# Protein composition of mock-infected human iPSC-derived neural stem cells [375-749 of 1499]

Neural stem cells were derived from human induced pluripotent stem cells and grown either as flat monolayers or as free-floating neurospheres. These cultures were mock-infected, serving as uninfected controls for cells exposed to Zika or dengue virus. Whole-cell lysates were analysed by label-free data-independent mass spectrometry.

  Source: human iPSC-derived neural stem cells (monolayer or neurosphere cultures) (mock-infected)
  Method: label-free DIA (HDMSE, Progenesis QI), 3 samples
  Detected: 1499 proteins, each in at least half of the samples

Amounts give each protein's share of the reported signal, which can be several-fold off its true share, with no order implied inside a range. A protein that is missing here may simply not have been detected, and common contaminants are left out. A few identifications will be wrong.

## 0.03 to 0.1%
Symbol	Accession
ABCB8	Q9NUT2
ACOT7	O00154
ACP1	P24666
ACSL3/ACSL4	O95573
ACTR1A	P61163
ACTR3/ACTR3C	P61158
ADISSP	Q9GZN8
ADK	P55263
AP2A2	O94973
APEX1	P27695
ARL3	P36405
ATAD2	Q6PL18
ATP5F1C	P36542
ATP5F1D	P30049
ATP5MF	P56134
ATP5PD	O75947
ATP5PO	P48047
ATXN10	Q9UBB4
BLK	P51451
BSG	P35613
BZW1	Q7L1Q6
C1QBP	Q07021
CACNA2D3	Q8IZS8
CALU	O43852
CARHSP1	Q9Y2V2
CARM1	Q86X55
CASKIN2	Q8WXE0
CASP7	P55210
CAVIN2	O95810
CBX1	P83916
CBX3	Q13185
CCAR2	Q8N163
CCDC144A	A2RUR9
CCDC28A	Q8IWP9
CCT5	P48643
CDC42	P60953
CDK1	P06493
CDK12	Q9NYV4
CDK16	Q00536
CKAP4	Q07065
CKM	P06732
CLIC1/CLIC2	O00299
CLIC4	Q9Y696
CNN2	Q99439
CNN3	Q15417
COX5A	P20674
CPSF6	Q16630
CRABP2	P29373
CS	O75390
CTBP2	P56545
CTNNB1	P35222
CTSD	P07339
CUL3	Q13618
CUTA	O60888
DCLK2	Q8N568
DDAH2	O95865
DDX1	Q92499
DDX39B	Q13838
DDX3X	O00571
DDX5	P17844
DNAAF8	Q8IYS4
DPYSL3	Q14195
DSTN	P60981
DTD1	Q8TEA8
DUT	P33316
DYNC1I2	Q13409
DYNLL1	P63167
ECHS1	P30084
EFTUD2	Q15029
EIF2S3B	Q2VIR3
EIF3CL/EIF3C	B5ME19
EIF3G	O75821
EIF3H	O15372
EIF3K	Q9UBQ5
EIF4A2	Q14240
EIF4E	P06730
EIF4G1	Q04637
EIF4G2	P78344
EIF4H	Q15056
EIF5A/EIF5AL1	P63241
ELAVL1	Q15717
ENO2	P09104
ERH	P84090
ERP29	P30040
ETF1	P62495
ETFA	P13804
EWSR1	Q01844
EZR	P15311
FABP5/FABP5P3	Q01469
FH	P07954
FKBP6	O75344
G3BP1	Q13283
GAPDHS	O14556
GARS1	P41250
GART	P22102
GCSH	P23434
GLUD1	P00367
GMPS	P49915
GOT2	P00505
GPI	P06744
H2AZ1/H2AZ2	P0C0S5
H2BC11	P06899
HACD3	Q9P035
HADH	Q16836
HADHA	P40939
HDAC2/HDAC1	Q92769
HMGA2	P52926
HMGB2	P26583
HMGCS1	Q01581
HNRNPDL	O14979
HNRNPF	P52597
HNRNPUL2	Q1KMD3
HP1BP3	Q5SSJ5
HPCA	P84074
HSD17B10	Q99714
HSD17B4	P51659
HSP90AB2P	Q58FF8
HSPA1A/HSPA1B	P0DMV8
HSPA6/HSPA7	P17066
HSPH1	Q92598
IARS1	P41252
IGF2BP2	Q9Y6M1
IPO4	Q8TEX9
IPO5	O00410
IPO9	Q96P70
IQCA1L	A6NCM1
JPT1	Q9UK76
KARS1	Q15046
KIF3C	O14782
KIF5B	P33176
KPNA2	P52292
LARS1	Q9P2J5
LIN28A	Q9H9Z2
LMAN2	Q12907
LRFN1	Q9P244
LRPPRC	P42704
LRRC47	Q8N1G4
LTA4H	P09960
MAPRE1	Q15691
MAT2A	P31153
MCM6	Q14566
MCM7	P33993
MPO	P05164
MROH9	Q5TGP6
MSI1	O43347
MSN	P26038
MYH11	P35749
NAA10	P41227
NAP1L4	Q99733
NCBP1	Q09161
NDUFAB1	O14561
NEFM	P07197
NIPSNAP1	Q9BPW8
NLRP9	Q7RTR0
NME1	P15531
NME9	Q86XW9
NMT1	P30419
NPEPPS	P55786
NUDT21	O43809
OTUB1	Q96FW1
OTUD7A	Q8TE49
PABPC1L	Q4VXU2
PABPC4	Q13310
PABPN1/PABPN1L	Q86U42
PDCD6IP	Q8WUM4
PDIA4	P13667
PEA15	Q15121
PFKM	P08237
PFN2	P35080
PGLS	O95336
PHB2/GOLGA8A/GOLGA6A	Q99623
PHF19	Q5T6S3
PKLR	P30613
PLIN2	Q99541
POR	P16435
PPA1	Q15181
PPA2	Q9H2U2
PPP2CA/PPP2CB	P67775
PRDX3	P30048
PRDX4	Q13162
PRKCG	P05129
PRMT1	Q99873
PRPH	P41219
PSIP1	O75475
PSMA2	P25787
PSMA4	P25789
PSMA5	P28066
PSMA6	P60900
PSMB1	P20618
PSMB3	P49720
PSMB5	P28074
PSMC1	P62191
PSMC2	P35998
PSMC6	P62333
PSMD1	Q99460
PSMD12	O00232
PSMD2	Q13200
PSMD4	P55036
PTBP3	O95758
PTPA	Q15257
PUF60	Q9UHX1
QARS1	P47897
QDPR	P09417
QPRT	Q15274
RAB1A	P62820
RAB2B	Q8WUD1
RAB39A	Q14964
RAB5B	P61020
RALY	Q9UKM9
RAP1B/RAP1BL/RAP1A	P61224
RARS1	P54136
RASSF8	Q8NHQ8
RBBP4	Q09028
RBM39	Q14498
RCN1	Q15293
RDX	P35241
RNH1	P13489
RPA3	P35244
RPL15	P61313
RPL18A	Q02543
RPL19	P84098
RPL27	P61353
RPL27A	P46776
RPL31	P62899
RPL36	Q9Y3U8
RPL36A/RPL36AL	P83881
RPL8	P62917
RPL9	P32969
RPN1	P04843
RPN2	P04844
RPS11	P62280
RPS14	P62263
RPS23	P62266
RPS24	P62847
RPS25	P62851
RPS27/RPS27L	P42677
RRM1	P23921
RTN4	Q9NQC3
RUVBL1	Q9Y265
SAE1	Q9UBE0
SARS1	P49591
SARS2	Q9NP81
SEC24C	P53992
SEPTIN2	Q15019
SEPTIN7	Q16181
SEPTIN9	Q9UHD8
SF3A3	Q12874
SF3B1	O75533
SF3B2	Q13435
SH3BGRL	O75368
SHMT2	P34897
SLC25A31	Q9H0C2
SLC25A6	P12236
SNU13	P55769
SPEG/NKX6-3/SDR42E2/…	Q15772
SQOR	Q9Y6N5
SRP14	P37108
SRSF9	Q13242
SSB	P05455
STAT1	P42224
STOML2	Q9UJZ1
SUB1	P53999
SUPT16H	Q9Y5B9
SYNCRIP	O60506
TAGLN	Q01995
TARDBP	Q13148
TIAL1	Q01085
TLN1	Q9Y490
TMPO	P42166
TNPO1	Q92973
TOMM70	O94826
TPR	P12270
TRA2B	P62995
TRMT10C	Q7L0Y3
TUBA3D/TUBA3C/TUBA3E	P0DPH8
TUBB8	Q3ZCM7
TUFM	P49411
TXN	P10599
TXNDC5	Q8NBS9
U2AF2	P26368
UGT1A6	P19224
UQCRC2	P22695
USP5	P45974
USP7	Q93009
VDAC2	P45880
VWA8	A3KMH1
WDR1	O75083
WDR77	Q9BQA1

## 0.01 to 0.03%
Symbol	Accession
ACTR1B	P42025
AHCYL2	Q96HN2
AHSA1	O95433
AIFM1	O95831
ALDH18A1	P54886
ALDH2	P05091
ARCN1	P48444
BANF1	O75531
BCAT1	P54687
BLMH	Q13867
BUB3	O43684
CAND1	Q86VP6
CFAP58	Q5T655
CNPY2	Q9Y2B0
COPB1	P53618
COPB2	P35606
COX6B1	P14854
CPT2	P23786
CTSB	P07858
CTTNBP2NL	Q9P2B4
DARS1	P14868
DDX18	Q9NVP1
DEK	P35659
DLST	P36957
DNAJC8	O75937
DYNC1LI2	O43237
EIF3A	Q14152
EIF4B	P23588
ESD	P10768
FDFT1	P37268
FEN1	P39748
FGFR2	P21802
FGR	P09769
FKBP1A	P62942
GBP5	Q96PP8
GDI1	P31150
GLOD4	Q9HC38
GNA12	Q03113
GNAI2	P04899
GSN	P06396
HMCN2	Q8NDA2
HOXD10	P28358
IGF2BP3	O00425
LBR	Q14739
LDHAL6A	Q6ZMR3
LSM2	Q9Y333
LYN	P07948
MCM3	P25205
MT-CO2	P00403
MTPN	P58546
NUMA1	Q14980
NUTF2	P61970
PFAS	O15067
PFKP	Q01813
PPM1F	P49593
PPP2R2A	P63151
PSMC3	P17980
PSMD14	O00487
PSPC1	Q8WXF1
RAB6B	Q9NRW1
RAB7A	P51149
RAC1/RAC3/RHOQ/…	P63000
RCC1	P18754
RFC5	P40937
RO60	P10155
RPGRIP1L	Q68CZ1
RPL10A	P62906
RPL32	P62910
RPS15	P62841
RPS28	P62857
SF3A1	Q15459
SLC25A53	Q5H9E4
SMARCC2/SMARCC1	Q8TAQ2
SMC3	Q9UQE7
SND1	Q7KZF4
SNRNP70	P08621
SNRPN/SNRPB	P63162
TADA2B	Q86TJ2
TAGLN3	Q9UI15
TANC2	Q9HCD6
TBCB	Q99426
TMCO1	Q9UM00
TMX1	Q9H3N1
TPM1	P09493
XPO1	O14980
YBX3	P16989
YWHAH	Q04917